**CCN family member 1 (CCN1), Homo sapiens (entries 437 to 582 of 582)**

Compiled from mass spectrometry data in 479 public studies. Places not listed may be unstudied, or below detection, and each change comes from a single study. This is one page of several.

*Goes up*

- iPSC-derived kidney organoids at day 25 of differentiation; hypoxia (1% O2, 48 h) then 5-day normoxic recovery vs normoxia at day 25: quantified only in d25 post-hypoxia (n=4)
- human LNCaP cells; compound T (48 h) vs DMSO: 5.3x (n=3)
- cytosolic fraction of human MB135 myoblasts with inducible PABPN1 Ala16; doxycycline-induced expanded PABPN1 (Ala16) vs vehicle: 1.5x (n=3)
- human MCF10A cells; TGF-β1 (10 days) vs untreated: 2.4x (n=2)
- human MCF7 breast cancer cells; co-culture with MDA-MB-231 cells (24 h, Transwell) vs culture alone: 1.4x (n=3)
- human MDA-MB-231 breast cancer cells; PLXNB2 siRNA knockdown vs control siRNA, both as clusters: 2x (n=3)
- human MDA-MB-231 breast cancer cells; CD44 siRNA knockdown vs control: 1.4x (n=3)
- human MDA-MB-231 breast cancer cells; palbociclib (7 days) vs DMSO, in serum-containing medium: 2x (n=2)
- human MDA-MB-231 breast cancer cells; palbociclib (7 days) vs DMSO, serum-free medium for the last 24 h: 1.4x (n=3)
- human MDA-MB-231 breast cancer cells vs human MCF-10A breast epithelial cells; MDA-MB-231 triple-negative breast cancer cells vs non-tumorigenic MCF-10A cells: 13x (n=9)
- human MDA-MB-435 cells; CPYPP (10 µM, 24 h) vs untreated: 11x (n=2)
- human MHH-ES-1 Ewing sarcoma cells with doxycycline-inducible EWSR1-FLI1 shRNA; doxycycline-induced EWSR1-FLI1 knockdown vs untreated: 3.9x (n=3)
- human MiaPaCa-2 pancreatic cancer cells; FT709 (10 µM, 24 h) vs DMSO: 1.9x (n=6)
- human MiaPaCa-2 pancreatic cancer cells; WEHI-092 (10 µM, 24 h) vs DMSO: 1.9x (n=5)
- conditioned medium of immortalized Duchenne muscular dystrophy human myotubes; TGFb1 (20 ng/ml, 5 h) vs untreated, both with SETDB1 knockdown: 2.5x (n=3)
- human NCI-H2030 lung cancer cells; CDS2 knockout vs control sgRNA: 4.2x (n=4)
- human OVCAR3 ovarian cancer cells; wheldone (1 µM, 24 h) vs DMSO: 3.1x (n=3)
- human OVCAR8 ovarian cancer cells; LDN-57444 (10 µM, 48 h) vs DMSO control: 1.7x (n=4)
- human PANC-1 pancreatic cancer cells; PRLX-93936 (500 nM, 6 h) vs DMSO: 3.2x (n=2)
- human PANC-1 pancreatic cancer cells; PRLX-93936 (500 nM, 10 h) vs DMSO: 6x (n=3)
- human PaTu-8902 pancreatic cancer cells; 500 nM brequinar (7 days) vs DMSO: 1.7x (n=3)
- human PaTu-8902 pancreatic cancer cells; 5 uM brequinar (7 days) vs DMSO: 1.7x (n=3)
- human PC3 cells; compound T (48 h) vs DMSO: 4.4x (n=3)
- human RD-ES Ewing sarcoma cells with doxycycline-inducible EWSR1-FLI1 shRNA; doxycycline-induced EWSR1-FLI1 knockdown vs untreated: 2.5x (n=3)
- human ReNcell neural stem cells differentiated into neurons; day 3 vs day 0 of neuronal induction, 2D culture: 2.6x (n=2)
- human ReNcell neural stem cells differentiated into neurons; day 8 vs day 0 of neuronal induction, 2D culture: 2.2x (n=2)
- human ReNcell neural stem cells differentiated into neurons; day 18 vs day 0 of neuronal induction, 2D culture: 3.1x (n=2)
- human ReNcell neural stem cells differentiated into neurons; day 3 vs day 0 of neuronal induction, 3D culture: 1.3x (n=2)
- human induced pluripotent stem cell-derived retinal pigment epithelium monolayers; 12 h after enzymatic dissociation vs undissociated monolayer: 2.9x (n=3)
- human induced pluripotent stem cell-derived retinal pigment epithelium monolayers; 48 h after enzymatic dissociation vs undissociated monolayer: 2.4x (n=3)
- human RKO colorectal cancer cells; miR-497-5p mimic vs negative control mimic: 2.4x (n=3)
- in vitro differentiated human SGBS adipocytes; 10 µM TBBPA vs DMSO (8 days): 3.1x (n=4)
- human SK-HEP-1 hepatocellular carcinoma cells; 3D culture vs 2D culture: 1.8x (n=4)
- full-thickness skin biopsies from leg wounds of healthy older adults; 2 days after wounding vs 1 day after wounding: 1.9x (n=14)
- human SK-MEL-2 melanoma cells; CDS2 knockout vs control sgRNA: 2x (n=4)
- human SUM159 breast cancer cells; MZ1-resistant vs parental: 3.1x (n=4)
- human SW1222 colorectal cancer cells; acidic pH 6.4 vs pH 7.4, both in hypoxia: 2.7x (n=3)
- human TC-32 Ewing sarcoma cells with doxycycline-inducible EWSR1-FLI1 shRNA; doxycycline-induced EWSR1-FLI1 knockdown vs untreated: 2.2x (n=3)
- intact dorsal forebrain-enriched telencephalic organoids grown from human H9 embryonic stem cells; day 60 vs day 40: 1.5x (n=3)
- PMA-differentiated human THP-1 macrophages; MVA infection (12 h) vs mock-infected (12 h): 2.1x (n=2)
- PMA-differentiated human THP-1 macrophages; MVA infection with cytosine arabinoside (12 h) vs mock-infected (12 h): 2.3x (n=2)
- PMA-differentiated human THP-1 macrophages; heat-inactivated MVA (12 h) vs mock-infected (12 h): 2x (n=2)
- small extracellular vesicles from human triple-negative breast cancer cells; chloroquine vs untreated: 1.9x (n=3)
- small extracellular vesicles from human triple-negative breast cancer cells; chloroquine vs untreated, both in MAP1LC3B knockout: 2.3x (n=2)
- human U251 glioblastoma cells under continuous temozolomide treatment; temozolomide for 21 days vs untreated: 1.9x (n=5)
- human U2OS osteosarcoma cells; Nutlin-3a (24 h) vs DMSO, in parental cells: 2.2x (n=10)
- human U2OS osteosarcoma cells; Nutlin-3a (24 h) vs DMSO, in RFX7 knock-out cells: 1.8x (n=10)
- human U2OS cells; Bardoxolone vs DMSO: 1.6x (n=4)
- human UM-Chor1 chordoma cells expressing Cas9; TBXT-inhibiting DARPin D4 vs control DARPin E3_5, both with non-targeting sgRNA: 2.5x (n=3)
- human UM-Chor1 chordoma cells expressing Cas9; TBXT-inhibiting DARPin D4 vs control DARPin E3_5, both with IGFBP3 knockout: 1.9x (n=3)
- human VL-17A cells (HepG2 derivative overexpressing alcohol dehydrogenase and CYP2E1); 100 mM ethanol for 48 h vs untreated: 1.6x (n=5)

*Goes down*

- migrasomes purified from human 786-O renal carcinoma cells; ITM2B knockdown vs control: 1.8x (n=3)
- human A375 melanoma cells; vemurafenib (24 h) vs untreated: 1.6x (n=3)
- human A549 cells; influenza A virus infection (18 h) vs mock: 1.6x (n=3)
- conditioned medium of human adipocytes differentiated in culture from adipose-derived stem cells; HSL siRNA knockdown vs control GFP siRNA: 1.7x (n=8)
- adrenal gland tissue from children; adrenocortical tumour vs normal adrenal tissue: 2x (n=32)
- human stem cell-derived lung alveolar type II epithelial cells; nsp15 H235A EndoU mutant vs wild-type SARS-CoV-2 (72 h): 2.1x (n=3)
- human stem cell-derived lung alveolar type II epithelial cells; nsp15 K290A EndoU mutant vs wild-type SARS-CoV-2 (72 h): 2.5x (n=3)
- concentrated conditioned medium of human bone marrow-derived multipotent stromal cells cultured in serum-free medium; CHIR99021 vs untreated: 1.8x (n=4)
- concentrated conditioned medium of human bone marrow-derived multipotent stromal cells cultured in serum-free medium; CHIR99021 plus IFN-gamma vs untreated: 1.7x (n=4)
- concentrated conditioned medium of human bone marrow-derived multipotent stromal cells cultured in serum-free medium; CHIR99021 plus IFN-gamma vs IFN-gamma alone: 1.8x (n=4)
- human Calu-3 cells; SARS-CoV-2 infection (24 h) vs mock: 1.6x (n=3)
- human pluripotent stem cell-derived cardiac organoids; directed maturation protocol vs serum-free protocol: 3.1x (n=4)
- 10-week cortical organoids differentiated from human induced pluripotent stem cells vs human induced pluripotent stem cells (UCLiOO017-A-1 line); cortical organoids (IDMA medium) vs undifferentiated iPSCs: quantified only in iPSC (n=3)
- cultured human cells (FamC set); Torin plus CK2 inhibitor vs Torin alone: 1.7x (n=4)
- human dermal fibroblasts; DTT vs untreated: 3.3x (n=3)
- human dermal fibroblasts; DTT vs no DTT, both with PDGF: 4x (n=3)
- cultured human dermal microvascular endothelial cells from foreskin; 100 µM vemurafenib vs DMSO control (1 h): 1.5x (n=3)
- embryoid bodies differentiated from human hi12 iPSCs vs human hi12 induced pluripotent stem cells; embryoid bodies vs iPSCs: 1.4x (n=3)
- embryoid bodies differentiated from human hi12 iPSCs; SBDS siRNA vs AllStars control siRNA: 1.6x (n=3)
- human HCT116 cells with auxin-inducible degron-tagged UPF1; auxin-induced UPF1 depletion (15 h) vs DMSO: 1.6x (n=5)
- human HEK293 cells; alternative oxidase expression vs none, in COX4I1/COX4I2 knockout cells: 5.8x (n=3, technical repeats)
- human HEK293 cells; alternative oxidase expression vs none, in COX6B1 knockout cells: 6.2x (n=3, technical repeats)
- human HEK293 cells; AOX expression in COX6B1 knockout vs COX6B1 knockout: 2.1x (n=3)
- human HMC3 microglial cells; narciclasine (24 h) vs DMSO: 4.3x (n=3)
- human HMC3 microglial cells; Torin2 (24 h) vs DMSO: 4.8x (n=3)
- NP-40-insoluble fraction of human IMR90 lung fibroblasts; replicative senescent vs proliferative: 1.6x (n=4)
- NP-40-insoluble fraction of human IMR90 lung fibroblasts; replicative senescent vs proliferative, both ATP-supplemented: 1.5x (n=4)
- NP-40-soluble fraction of human IMR90 lung fibroblasts; replicative senescent vs proliferative: 1.6x (n=4)
- NP-40-soluble fraction of human IMR90 lung fibroblasts; replicative senescent vs proliferative, both ATP-supplemented: 1.6x (n=4)
- proliferative early-passage human IMR90 lung fibroblasts; Inflachromene (5 days) vs untreated: 1.8x (n=3)
- proliferative early-passage human IMR90 lung fibroblasts; DMAG-17 (3 days) vs untreated: 2.6x (n=3)
- proliferative early-passage human IMR90 lung fibroblasts; hydrogen peroxide (2 h, lysed 24 h later) vs untreated: 4.3x (n=3)
- human hiPSC-derived Ngn2-induced neurons vs human hiPSCs; Ngn2-induced neurons (18 days) vs hiPSCs: 3.6x (n=2)
- human induced pluripotent stem cells 201B7 vs human dermal fibroblasts HDF1388 in culture; iPSC 201B7 vs parental dermal fibroblasts: 4.5x (n=3)
- chronically BRAF-inhibitor adapted human K029A melanoma cells; pitavastatin (24 h) vs DMSO, in LacZ-expressing cells: 3.7x (n=3)
- immortalized human KM155C25 skeletal muscle satellite cells; differentiation day 1 (24 h) vs proliferating myoblasts (day -1): 3.4x (n=3)
- immortalized human KM155C25 skeletal muscle satellite cells; differentiation day 2 (48 h) vs proliferating myoblasts (day -1): 3.5x (n=3)
- immortalized human KM155C25 skeletal muscle satellite cells; differentiation day 3 (72 h) vs proliferating myoblasts (day -1): 3.4x (n=3)
- immortalized human KM155C25 skeletal muscle satellite cells; differentiation day 4 (96 h) vs proliferating myoblasts (day -1): 2.2x (n=3)
- human MCF7 breast cancer cells; STARD7 shRNA knockdown vs control shRNA: quantified only in control (n=3)
- human MDA-MB-231 breast cancer cells; actinomycin D (18 h) vs untreated: 1.5x (n=5)
- human MDA-MB-231 triple-negative breast cancer cells; radioresistant vs parental (radiosensitive): 2.6x (n=3)
- primary human myotubes differentiated in culture from skeletal muscle myoblasts in serum-free medium; IGF1 supplementation vs none, day 3 of differentiation: 2.3x (n=4)
- primary human myotubes differentiated in culture from skeletal muscle myoblasts in serum-free medium; IGF1 supplementation vs none, day 5 of differentiation: 3.4x (n=4)
- primary human myotubes differentiated in culture from skeletal muscle myoblasts in serum-free medium; IGF1 supplementation vs none, day 7 of differentiation: 3x (n=4)
- primary human myotubes differentiated in culture from skeletal muscle myoblasts in serum-free medium; IGF1 supplementation vs none, day 8 of differentiation: 2.9x (n=4); this study has 3 more such comparisons
- human NCI-H1944 lung adenocarcinoma cells; IFN-γ (24 h) vs no IFN-γ, both with negative control siRNA: 1.5x (n=3)
- human NCI-H1944 lung adenocarcinoma cells; IFN-γ (48 h) vs no IFN-γ, both with negative control siRNA: 1.7x (n=3)
- human NCI-H1944 lung adenocarcinoma cells; IFN-γ (48 h) vs no IFN-γ, both with PTP4A1 siRNA: 1.3x (n=3)
- human PANC-1 pancreatic cancer cells; RMC-7977 (24 h) vs DMSO: 1.9x (n=3)
- human PANC-1 pancreatic cancer cells; RMC-7977 (168 h) vs DMSO: 1.5x (n=3)
- conditioned medium of human pancreatic stellate cells; SHP099 vs DMSO: 1.9x (n=3)
- conditioned medium of human pancreatic stellate cells; crenolanib vs PDGFB: 2.8x (n=3)
- human PaTu-8988T pancreatic cancer cells; 5 uM brequinar (24 h) vs DMSO: 2.5x (n=3)
- primary human hepatocytes in culture; diclofenac (6 h) vs untreated: 2.1x (n=3)
- primary proximal tubular epithelial cells cultured from human kidney; hypoxia (1% O2, 24 h) vs normoxia (20% O2, 24 h): 1.3x (n=3)
- human RPE1 cells arrested in G1 with palbociclib; palbociclib alone (enlarged) vs palbociclib plus Torin1 for 6 days: 1.3x (n=3)
- human SH-SY5Y neuroblastoma cells; differentiation for 10 days vs undifferentiated, wild type: 2.4x (n=3)
- human T-5H-FC#1 myxoid liposarcoma model cells transduced with lentiviral shRNA, grown as adherent monolayer cultures; GPX1 shRNA knockdown vs non-targeting control shRNA: 2.5x (n=3)
- human U251 glioblastoma cells; 10 µM L41 (72 h) vs untreated: 1.7x (n=3)
- human umbilical vein endothelial cells (HUVEC) cultured under flow or static conditions; laminar shear stress vs static: 6.8x (n=4)
- human umbilical vein endothelial cells (HUVEC) cultured under flow or static conditions; laminar vs oscillatory shear stress: 4.9x (n=4)

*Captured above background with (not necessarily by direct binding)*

- anti-FLAG pull-downs from human AC16 cardiomyocytes; FLAG-PLIN5(Δ461-463) pull-down vs FLAG-β-Gal pull-down: quantified only in PLIN5 Δ461-463 IP (n=3)
- streptavidin bead pull-downs from lysates of differentiated human KM571 muscle cells; LNA phosphorothioate SSO pull-down vs beads alone: quantified only in LNA SSO (n=3)
- streptavidin bead pull-downs from lysates of differentiated human KM571 muscle cells; 2'MOE phosphorothioate SSO pull-down vs beads alone: quantified only in 2'MOE SSO (n=3)
- streptavidin bead pull-downs from lysates of differentiated human KM571 muscle cells; tcDNA phosphorothioate SSO pull-down vs beads alone: quantified only in tcDNA SSO (n=3)
- streptavidin bead pull-downs from lysates of differentiated human KM571 muscle cells; tcDNA TSB-C1 pull-down vs beads alone: quantified only in tcDNA TSB-C1 (n=3)
- streptavidin bead pull-downs from lysates of differentiated human KM571 muscle cells; tcDNA TSB-T3 pull-down vs beads alone: quantified only in tcDNA TSB-T3 (n=3)
- streptavidin pull-downs of biotinylated secreted proteins from human HT1080 cells; TurboID-TIMP2 pull-down vs TurboID alone, both with concanavalin A: 8.6x (n=2)
- streptavidin pull-downs of biotinylated secreted proteins from human HT1080 cells; TurboID-TIMP2 pull-down vs TurboID alone, both with PMA: 3.1x (n=2)
- streptavidin BioID pull-downs from human LX-2 hepatic stellate cells; BirA-YAP pull-down vs BirA empty: 2.9x (n=3)
- streptavidin BioID pull-downs from human LX-2 hepatic stellate cells; BirA-TAZ pull-down vs BirA empty: 2.9x (n=3)
- anti-GFP pull-downs from human MDA-MB-231 breast cancer cells stably expressing GFP or GFP-PRICKLE1; GFP-PRICKLE1 pull-down vs GFP alone: 3.4x (n=2)
- anti-FLAG pull-downs from human RCC4 cells; Flag-VHL pull-down vs control pull-down: 2.7x (n=3)
- streptavidin pull-downs from human RCC4 clear cell renal carcinoma cells expressing TurboID fusions; HILPDA-TurboID pull-down vs NES-TurboID pull-down: 4.4x (n=2)
- StcE E447D mucin pull-downs from human SK-BR-3 breast cancer cell lysate vs human SK-BR-3 breast cancer cell lysate; StcE E447D pull-down vs unenriched lysate: 89x (n=3)

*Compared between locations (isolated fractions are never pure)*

- Homo sapiens; blood outgrowth endothelial cells vs umbilical vein endothelial cells, both untreated: 4.4x higher (n=3)
- Homo sapiens culture medium; CAF secretome vs colorectal cancer cell secretome: 1.9x higher (n=9)
- Homo sapiens; cancer-associated fibroblasts vs cancer cell lines: 12x higher (n=3)
- Homo sapiens; cultured fibroblasts vs cultured keratinocytes: 2.6x higher (n=5)
- Homo sapiens; fibroblasts vs iPSCs: 6x higher (n=3)
- Homo sapiens; foreskin fibroblasts vs H9 embryonic stem cells: 6x higher (n=3)
- Homo sapiens; foreskin fibroblasts vs HS980 embryonic stem cells: 5x higher (n=3)
- Homo sapiens foreskin fibroblasts; nuclear vs cytoplasmic fraction, mock-infected: 2.1x higher (n=3)
- Homo sapiens; hepatic stellate cells vs hepatocytes: quantified only in Stellate cells (n=3)
- Homo sapiens; HepG2 cells vs PH5CH hepatocytes: 5.5x lower (n=3)
- Homo sapiens; HT-29 cells vs iPSCs: 1.9x lower (n=3)
- Homo sapiens; KURAMOCHI vs OVSAHO cells: 1.9x higher (n=6)
- Homo sapiens; KURAMOCHI vs CAOV3 cells: 2.4x lower (n=6)
- extracellular vesicles from human MDA-MB-231 breast cancer cells; MoVes vs small EVs: 6.8x lower (n=3)
- Homo sapiens; RKO cells vs iPSCs: 7.9x higher (n=3)
- Homo sapiens; subacromial bursa vs supraspinatus tendon: 4.8x lower (n=7)
- Homo sapiens trophectoderm stem cells; extracellular vesicles vs whole cell lysate: 3.9x higher (n=6)

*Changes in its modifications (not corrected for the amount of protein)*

- S188 phosphorylation (O00622): human RPE-1 retinal pigment epithelial cells; kinase-dead DYRK1A(K188R)-SFB vs wild-type DYRK1A-SFB overexpression: 1.7x higher (n=4)
- S95 phosphorylation (O00622): human retinal pigment epithelial cells; okadaic acid vs untreated: 2.4x higher (n=3)